## Hypothalamic proteome of obese mice 10 hours after a GLP-1 receptor agonist–tesaglitazar conjugate versus vehicle

Male C57BL/6J mice made obese on a high-fat diet received a single subcutaneous injection of vehicle or of a conjugate in which the PPARα/γ dual agonist tesaglitazar is covalently linked to a GLP-1 receptor agonist. The hypothalamus was collected 10 hours later. The conjugate is meant to carry tesaglitazar into GLP-1 receptor-expressing cells, where it can activate PPAR-dependent transcription.

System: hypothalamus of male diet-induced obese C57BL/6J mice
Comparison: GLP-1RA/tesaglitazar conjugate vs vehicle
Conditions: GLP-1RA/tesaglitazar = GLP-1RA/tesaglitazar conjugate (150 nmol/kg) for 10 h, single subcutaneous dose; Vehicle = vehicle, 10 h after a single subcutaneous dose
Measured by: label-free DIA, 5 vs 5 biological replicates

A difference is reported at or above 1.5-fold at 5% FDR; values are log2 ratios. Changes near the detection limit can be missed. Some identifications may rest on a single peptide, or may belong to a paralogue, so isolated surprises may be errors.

Of 6308 proteins compared, 21 were higher and 22 lower in “GLP-1RA/tesaglitazar” than in “Vehicle”.

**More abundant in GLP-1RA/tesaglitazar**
Dym	+2.1, 5/5 agree, q=0.05
Pde4dip	+1.1, 5/5 agree, q=0.05
Tiam2	+1.0, 5/5 agree, q=0.05
Parvb	+0.9, 5/5 agree, q=0.01
Uqcr11	+0.9, 5/5 agree, q=0.02
Pnisr	+0.8, 5/5 agree, q=0.03
Adgrl1	+0.8, 5/5 agree, q=0.02
4930467E23Rik	+0.8, 5/5 agree, q=0.02
Ptma	+0.8, 5/5 agree, q=0.004
Frg1	+0.8, 5/5 agree, q=0.006
Bcas3	+0.8, 5/5 agree, q=0.001
Cops7b	+0.7, 5/5 agree, q=0.01
Ccdc141	+0.7, 5/5 agree, q=0.05
Trappc13	+0.7, 5/5 agree, q=0.02
Tmem50b	+0.7, 5/5 agree, q=0.01
Mrps27	+0.7, 5/5 agree, q=0.01
Abca2	+0.7, 5/5 agree, q=0.02
Skic3	+0.7, 5/5 agree, q=0.009
Usp20	+0.7, 5/5 agree, q=0.04
Selenom	+0.6, 5/5 agree, q=0.006
Rcan2	+0.6, 5/5 agree, q=0.05

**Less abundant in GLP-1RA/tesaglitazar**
Nup107	-3.7, 5/5 agree, q=2e-09
Thnsl2	-1.4, 5/5 agree, q=0.008
Zfp941	-1.3, 5/5 agree, q=0.01
Ptprj	-1.2, 2/2 agree, q=0.01
Phactr3	-1.2, 5/5 agree, q=0.05
Dtymk	-1.1, 5/5 agree, q=0.02
Synm	-1.0, 5/5 agree, q=0.03
Echdc3	-1.0, 3/3 agree, q=0.02
Xpnpep1	-1.0, 5/5 agree, q=0.004
Polr2a	-0.9, 5/5 agree, q=0.02
Cdh18	-0.9, 5/5 agree, q=0.03
Hhatl	-0.8, 5/5 agree, q=0.02
Hmgb2	-0.8, 5/5 agree, q=0.01
Dnm2	-0.8, 5/5 agree, q=0.04
Usp12	-0.8, 5/5 agree, q=0.05
Igtp	-0.7, 5/5 agree, q=0.02
Tns2	-0.7, 5/5 agree, q=0.03
Bag3	-0.7, 5/5 agree, q=0.006
Aup1	-0.7, 3/3 agree, q=0.04
Lrp1	-0.7, 5/5 agree, q=0.04
Pom121	-0.7, 5/5 agree, q=0.02
Tamm41	-0.6, 5/5 agree, q=0.03

Nup107 falls steeply and dymeclin rises about fourfold. Many of the other shifts also occur with the unconjugated GLP-1 receptor agonist, including increases in prothymosin alpha, myomegalin, beta-parvin and Bcas3 and decreases in Zfp941, Polr2a and Hmgb2. This is consistent with much of the conjugate's acute effect acting through the GLP-1 receptor.